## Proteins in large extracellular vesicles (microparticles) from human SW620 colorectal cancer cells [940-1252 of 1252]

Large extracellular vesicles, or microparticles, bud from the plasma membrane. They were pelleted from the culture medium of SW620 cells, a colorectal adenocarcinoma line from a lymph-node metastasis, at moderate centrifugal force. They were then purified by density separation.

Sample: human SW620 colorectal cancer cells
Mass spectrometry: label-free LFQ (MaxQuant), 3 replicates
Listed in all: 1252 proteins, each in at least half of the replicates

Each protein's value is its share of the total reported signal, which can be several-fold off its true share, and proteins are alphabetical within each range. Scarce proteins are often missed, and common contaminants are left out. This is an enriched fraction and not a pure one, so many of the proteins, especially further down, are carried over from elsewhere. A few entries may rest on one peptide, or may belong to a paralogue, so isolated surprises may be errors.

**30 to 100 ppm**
ABCC1 [P33527]; annotated in: cell membrane and basolateral cell membrane
ADK [P55263]; annotated in: nucleus and cytoplasm
ANXA1 [P04083]; annotated in: nucleus and cytoplasm
ARHGAP1 [Q07960]; annotated in: cytoplasm
ARHGEF16 [Q5VV41]; annotated in: cytoplasm
ATXN10 [Q9UBB4]; annotated in: cytoplasm and perinuclear region
CARS [B4DKY1]
CKAP5 [Q14008]; annotated in: cytoplasm and cytoskeleton
COPB2 [P35606]; annotated in: cytoplasm and cytosol
COPS4 [D6RAX7]
COPZ1 [F8VVA7]
CUL1 [Q13616]
EBP [Q15125]; annotated in: endoplasmic reticulum and nucleus
EIF4A2 [Q14240]
EIF4G2 [D3DQV9]
FARSB [Q9NSD9]; annotated in: cytoplasm
GGCT [O75223]
GSPT1 [H3BR35]
HNRNPA3 [P51991]; annotated in: nucleus
HSPE1 [P61604]; annotated in: mitochondrion
LMCD1 [Q9NZU5]; annotated in: cytoplasm and nucleus
LPP [Q93052]; annotated in: nucleus and cytoplasm
MAPKAP1 [Q9BPZ7]; annotated in: cell membrane and endoplasmic reticulum
MEAK7 [Q6P9B6]; annotated in: membrane and cytoplasm
MRI1 [Q9BV20]; annotated in: nucleus and cytoplasm
PAK4 [O96013]; annotated in: cytoplasm
PEPD [P12955]
PHPT1 [Q9NRX4]; annotated in: cytoplasm
PNPO [Q9NVS9]
PPFIA1 [Q13136]; annotated in: cytoplasm and cell cortex
PPP2R2A [P63151]
PSMC3 [R4GNH3]
PSMD3 [O43242]
PVR [A0A0A0MSA9]
RAB13 [P51153]; annotated in: cell membrane and cytoplasmic vesicle membrane
RAB6D [Q53S08]
RAD23B [P54727]; annotated in: nucleus and cytoplasm
RASA2 [Q15283]; annotated in: cytoplasm and perinuclear region
RPL19 [J3QR09]
RPL35A [P18077]; annotated in: cytoplasm
RSPRY1 [Q96DX4]; annotated in: secreted
RTCB [Q9Y3I0]; annotated in: nucleus and cytoplasm
SF3B3 [Q15393]; annotated in: nucleus
SLC12A4 [Q9UP95]; annotated in: cell membrane
SLC26A6 [G3XAC1]
SNX12 [Q9UMY4]; annotated in: membrane
SORBS2 [H7BXR3]
SPR [P35270]; annotated in: cytoplasm
SVIL [O95425]; annotated in: cell membrane and cytoplasm
SYK [P43405]; annotated in: cell membrane and cytoplasm
SYNGR2 [O43760]; annotated in: cytoplasmic vesicle membrane and cytoplasmic vesicle
SYT1 [P21579]; annotated in: cytoplasmic vesicle and secretory vesicle membrane
TK1 [K7ERV3]
TSN [E9PGT1]

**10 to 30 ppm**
AASDHPPT [Q9NRN7]; annotated in: cytoplasm and cytosol
ABCF2 [Q9UG63]
ABR [A0A0G2JQ41]
ACTR3B [Q9P1U1]; annotated in: cytoplasm and cytoskeleton
ACYP1 [G3V2U7]
ADI1 [Q9BV57]; annotated in: cytoplasm and nucleus
ADSS2 [P30520]; annotated in: cytoplasm and mitochondrion
AIMP1 [Q12904]; annotated in: nucleus and cytoplasm
AIP [O00170]; annotated in: cytoplasm
AP2A1 [O95782]; annotated in: cell membrane and membrane
APEX1 [P27695]; annotated in: nucleus and nucleolus
APMAP [Q9HDC9]; annotated in: membrane
ARAP1 [Q96P48]; annotated in: cytoplasm and Golgi
ARCN1 [P48444]; annotated in: cytoplasm and Golgi
ARVCF [C9JJX6]
ASAP1 [H0YBF7]
ATP11C [Q8NB49]; annotated in: cell membrane and endoplasmic reticulum
ATP2A2 [P16615]; annotated in: endoplasmic reticulum and sarcoplasmic reticulum membrane
ATP7A [Q04656]; annotated in: Golgi and cell membrane
BID [P55957]; annotated in: cytoplasm and mitochondrion
BLVRB [P30043]; annotated in: cytoplasm
BROX [Q5VW32]; annotated in: nucleus
BTF3 [P20290]; annotated in: cytoplasm and nucleus
CARMIL1 [Q5VZK9]; annotated in: cytoplasm and cytoskeleton
CBFB [Q13951]; annotated in: nucleus
CD46 [P15529]; annotated in: cytoplasmic vesicle and secretory vesicle
CD82 [P27701]; annotated in: cell membrane and cytoplasmic vesicle
CDC42SE2 [Q9NRR3]; annotated in: cytoplasm and cytoskeleton
CDK16 [E5RGN0]
CDK6 [Q00534]; annotated in: cytoplasm and nucleus
CHMP1B [Q7LBR1]; annotated in: cytoplasm and cytosol
CHMP2A [O43633]; annotated in: late endosome membrane and nucleus
CHMP4B [Q9H444]; annotated in: cytoplasm and cytosol
CHMP5 [Q9NZZ3]; annotated in: cytoplasm and cytosol
CHMP6 [Q96FZ7]; annotated in: endomembrane system and endosome membrane
CHP1 [Q99653]; annotated in: nucleus and cytoplasm
CIAPIN1 [H3BV90]
CLIC3 [O95833]; annotated in: nucleus and membrane
CMTM6 [Q9NX76]; annotated in: cell membrane and early endosome membrane
CNDP2 [Q96KP4]; annotated in: cytoplasm
CNNM3 [Q8NE01]; annotated in: cell membrane
CNOT1 [A5YKK6]; annotated in: cytoplasm and p-body
COPB1 [P53618]; annotated in: cytoplasm and Golgi
COPS3 [Q9UNS2]; annotated in: cytoplasm and nucleus
CSDE1 [O75534]; annotated in: cytoplasm and stress granule
CSNK1A1 [P48729]; annotated in: cytoplasm and cytoskeleton
CTPS2 [Q9NRF8]
CUL4A [Q13619]
CYSTM1 [Q9H1C7]; annotated in: membrane
CZIB [Q9NWV4]
DAG1 [Q14118]; annotated in: secreted and extracellular space
DCTPP1 [Q9H773]; annotated in: mitochondrion and nucleus
DDX1 [Q92499]; annotated in: nucleus and cytoplasm
DDX39B [Q13838]; annotated in: nucleus and cytoplasm
DDX6 [P26196]; annotated in: cytoplasm and p-body
DEPDC7 [Q96QD5]
DOCK1 [Q14185]; annotated in: cytoplasm and membrane
DYNC1I2 [Q13409]; annotated in: cytoplasm and cytoskeleton
DYNLRB1 [Q9NP97]; annotated in: cytoplasm and cytoskeleton
EEF1E1 [O43324]; annotated in: cytoplasm and cytosol
EIF1AX [P47813]; annotated in: cytoplasm
EIF2S1 [P05198]; annotated in: cytoplasm and stress granule
EIF3A [Q14152]; annotated in: cytoplasm
EIF3E [P60228]; annotated in: cytoplasm and nucleus
EIF3F [O00303]; annotated in: cytoplasm
EIF3G [O75821]; annotated in: cytoplasm and nucleus
EIF3L [B0QY89]
EIF4B [E7EX17]
EIF4G1 [E7EX73]
EIF5B [O60841]; annotated in: cytoplasm
ELOB [Q15370]; annotated in: nucleus
ENOPH1 [Q9UHY7]; annotated in: cytoplasm and nucleus
EPHA4 [E9PG71]
ERO1A [Q96HE7]; annotated in: endoplasmic reticulum and Golgi
EXOC5 [O00471]; annotated in: cytoplasm and midbody
FARSA [Q9Y285]; annotated in: cytoplasm
FAU [E9PR30]
FERMT2 [Q96AC1]; annotated in: cytoplasm and cell cortex
FGD4 [F8W1R0]
FGFR4 [P22455]; annotated in: cell membrane and endosome
FHL2 [J3KNW4]
FKBP3 [Q00688]; annotated in: nucleus
FLII [Q13045]; annotated in: nucleus and cytoplasm
FNBP1L [A0A075B6Q2]
FRMD8 [Q9BZ67]; annotated in: cytoplasm and cytosol
G3BP1 [Q13283]; annotated in: cytoplasm and cytosol
GABARAPL2 [P60520]; annotated in: cytoplasmic vesicle and autophagosome
GALE [Q14376]
GLUD1 [P00367]; annotated in: mitochondrion and endoplasmic reticulum
GPRC5C [A8MXZ4]
GRK2 [P25098]; annotated in: cytoplasm and cell membrane
GSTK1 [Q9Y2Q3]; annotated in: peroxisome
HEBP2 [Q9Y5Z4]; annotated in: cytoplasm and mitochondrion
HLA-C [P10321]; annotated in: cell membrane and endoplasmic reticulum
HMGCS1 [Q01581]; annotated in: cytoplasm
HNRNPDL [O14979]; annotated in: nucleus and cytoplasm
HNRNPR [O43390]; annotated in: nucleus and microsome
HPCAL1 [P37235]; annotated in: membrane
HSPA9 [P38646]; annotated in: mitochondrion and nucleus
HYOU1 [Q9Y4L1]; annotated in: endoplasmic reticulum
IGF2BP1 [Q9NZI8]; annotated in: nucleus and cytoplasm
IPO4 [Q8TEX9]; annotated in: cytoplasm and nucleus
ISG15 [P05161]; annotated in: cytoplasm and secreted
JAG1 [P78504]; annotated in: membrane and cell membrane
KEAP1 [Q14145]; annotated in: cytoplasm and nucleus
KIAA1671 [Q9BY89]
KYAT1 [B7Z4W5]
LACTB2 [Q53H82]; annotated in: mitochondrion
LAMP1 [P11279]; annotated in: lysosome and endosome membrane
LANCL1 [E9PHS0]
LARS1 [Q9P2J5]; annotated in: cytoplasm
LIME1 [Q9H400]; annotated in: cell membrane
LRRC47 [Q8N1G4]
LRRC59 [Q96AG4]; annotated in: microsome membrane and endoplasmic reticulum
LSM1 [O15116]; annotated in: cytoplasm and p-body
LSM3 [P62310]; annotated in: nucleus
LYPLA2 [O95372]; annotated in: cytoplasm
MAP2K2 [P36507]; annotated in: cytoplasm and membrane
MARK3 [P27448]; annotated in: cell membrane and cell projection
MEMO1 [Q9Y316]
MISP3 [Q96FF7]
NHSL1 [Q5SYE7]
NT5C3A [X6RM59]
PAIP1 [D6REB4]
PAK1 [Q13153]; annotated in: cytoplasm and cell junction
PBDC1 [Q9BVG4]
PFDN2 [Q9UHV9]; annotated in: nucleus and cytoplasm
PGM1 [P36871]; annotated in: cytoplasm
PGRMC1 [O00264]; annotated in: microsome membrane and smooth endoplasmic reticulum membrane
PHB2 [J3KPX7]
PI4KA [P42356]; annotated in: cytoplasm and cell membrane
PICALM [Q13492]; annotated in: cell membrane and membrane
PIP4K2A [P48426]; annotated in: cell membrane and nucleus
PLAU [E7ET40]
PLPBP [O94903]
PPCS [Q9HAB8]
PPME1 [Q9Y570]
PPP6C [O00743]; annotated in: mitochondrion and cytoplasm
PRKAG1 [F8VYY9]
PRKAR2A [P13861]; annotated in: cytoplasm and cell membrane
PRKDC [P78527]; annotated in: nucleus and nucleolus
PRPF8 [Q6P2Q9]; annotated in: nucleus
PRPS1 [P60891]
PSMB3 [P49720]; annotated in: cytoplasm and nucleus
PSMB4 [P28070]; annotated in: cytoplasm and nucleus
PSMB6 [P28072]; annotated in: cytoplasm and nucleus
PSMC4 [P43686]; annotated in: cytoplasm and nucleus
PSMD1 [Q99460]
PSMD12 [O00232]
PSMD14 [O00487]
PSMD5 [Q16401]
PSMD8 [R4GMR5]
PTPN11 [Q06124]; annotated in: cytoplasm and nucleus
QARS1 [P47897]; annotated in: cytoplasm and cytosol
RAB20 [Q9NX57]; annotated in: Golgi and cytoplasmic vesicle
RASA1 [E9PGC0]
RBBP4 [Q09028]; annotated in: nucleus and chromosome
RBBP7 [Q16576]; annotated in: nucleus
RBMX [H0Y6E7]
RCC2 [Q9P258]; annotated in: nucleus and nucleolus
RNPEP [Q9H4A4]; annotated in: secreted
ROCK1 [Q13464]; annotated in: cytoplasm and cytoskeleton
RPL22 [P35268]; annotated in: cytoplasm
RPL23A [P62750]; annotated in: cytoplasm and nucleus
RPL24 [C9JXB8]
RPL26 [J3QRI7]
RPL27A [P46776]; annotated in: cytoplasm
RPL28 [P46779]; annotated in: cytoplasm
RPL32 [D3YTB1]
RPL35 [P42766]; annotated in: cytoplasm
RPL36 [Q9Y3U8]; annotated in: cytoplasm and cytosol
RPL37A [C9J4Z3]
RPLP2 [P05387]
RPS10 [P46783]; annotated in: cytoplasm and nucleus
RPS27 [P42677]; annotated in: cytoplasm and nucleus
RPS6KA1 [E9PGT3]
SBDS [Q9Y3A5]; annotated in: cytoplasm and nucleus
SEH1L [K7ELV2]
SLC38A1 [F8VX04]
SLC39A14 [E5RFZ8]
SLC5A3 [P53794]; annotated in: apical cell membrane and basolateral cell membrane
SMPDL3B [F8VWW8]
SNRPD1 [P62314]; annotated in: cytoplasm and cytosol
SNRPE [P62304]; annotated in: cytoplasm and cytosol
SRI [C9J0K6]
SRSF1 [J3KTL2]
SRSF3 [P84103]; annotated in: nucleus and cytoplasm
STK4 [Q13043]; annotated in: cytoplasm and nucleus
TES [Q9UGI8]; annotated in: cytoplasm and cell junction
TESC [Q96BS2]; annotated in: nucleus and cytoplasm
TMC6 [Q7Z403]; annotated in: endoplasmic reticulum and Golgi
TMEM33 [P57088]; annotated in: endoplasmic reticulum and melanosome
TNPO3 [Q9Y5L0]; annotated in: nucleus and cytoplasm
TPBG [Q13641]; annotated in: cell membrane
TPD52 [P55327]
TPR [P12270]; annotated in: nucleus and nuclear pore complex
TRIO [E7EWP2]
TUBGCP3 [Q96CW5]; annotated in: cytoplasm and cytoskeleton
TXNDC12 [O95881]; annotated in: endoplasmic reticulum
TXNRD1 [E9PIR7]
TYK2 [E9PPF2]
UBE2V2 [Q15819]
ULBP3 [Q9BZM4]; annotated in: cell membrane
USO1 [O60763]; annotated in: cytoplasm and cytosol
USP9X [Q93008]; annotated in: cytoplasm and cytosol
VAPA [Q9P0L0]; annotated in: endoplasmic reticulum and cell membrane
VAPB [O95292]; annotated in: endoplasmic reticulum
VBP1 [P61758]; annotated in: cytoplasm and nucleus
VDAC2 [P45880]; annotated in: mitochondrion and membrane
VPS25 [Q9BRG1]; annotated in: cytoplasm and endosome membrane
WBP2 [K7EIJ0]
WDR77 [Q9BQA1]; annotated in: nucleus and cytoplasm
XPOT [O43592]; annotated in: nucleus and cytoplasm

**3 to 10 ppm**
ACAT1 [P24752]; annotated in: mitochondrion
AIFM1 [O95831]; annotated in: mitochondrion and cytoplasm
AKAP12 [Q02952]; annotated in: cytoplasm and cell cortex
ARHGAP35 [Q9NRY4]; annotated in: cytoplasm and cytoskeleton
ATP6V1H [G3V126]
CALU [O43852]; annotated in: endoplasmic reticulum and Golgi
CAPN5 [E7EV01]
CBX3 [Q13185]; annotated in: nucleus
CNOT9 [Q92600]; annotated in: nucleus and cytoplasm
CSNK2A2 [P19784]; annotated in: nucleus and cytoplasm
CST3 [P01034]; annotated in: secreted
ECI1 [P42126]; annotated in: mitochondrion
ELAVL1 [Q15717]; annotated in: cytoplasm and nucleus
ENAH [Q8N8S7]; annotated in: cytoplasm and cytoskeleton
ENPP1 [P22413]; annotated in: cell membrane and basolateral cell membrane
EPB41L4B [Q9H329]; annotated in: cytoplasm and cell junction
FUS [P35637]; annotated in: nucleus
HNRNPAB [D6R9P3]
HSPBP1 [Q9NZL4]
ICAM1 [P05362]; annotated in: membrane
LSM4 [V9GZ56]
NCEH1 [A0A0R4J2G3]
NCKIPSD [Q9NZQ3]; annotated in: nucleus
NSF [I3L0N3]
PDAP1 [Q13442]
PDCD5 [K7EQA1]
PHLDA2 [Q53GA4]; annotated in: cytoplasm and membrane
PLK1 [P53350]; annotated in: nucleus and chromosome
PPIH [C9JQD4]
PPP2R5D [E9PFR3]
PROM1 [O43490]; annotated in: apical cell membrane and cell projection
RECQL [P46063]; annotated in: nucleus
RO60 [P10155]; annotated in: cytoplasm
RPL29 [P47914]; annotated in: cytoplasm
SNRPD2 [P62316]; annotated in: cytoplasm and cytosol
SNRPD3 [P62318]; annotated in: cytoplasm and cytosol
SNRPN [J3QLE5]
SSBP1 [Q04837]; annotated in: mitochondrion
STT3A [P46977]; annotated in: endoplasmic reticulum
TOMM34 [Q15785]; annotated in: cytoplasm and mitochondrion
TRAF5 [O00463]; annotated in: cytoplasm and cytosol
TRAPPC3 [O43617]; annotated in: Golgi and endoplasmic reticulum
TRMT112 [F5GX77]
TTYH3 [Q9C0H2]; annotated in: cell membrane
XPO5 [Q9HAV4]; annotated in: nucleus and cytoplasm

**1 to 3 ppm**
DNAJC13 [O75165]; annotated in: early endosome and early endosome membrane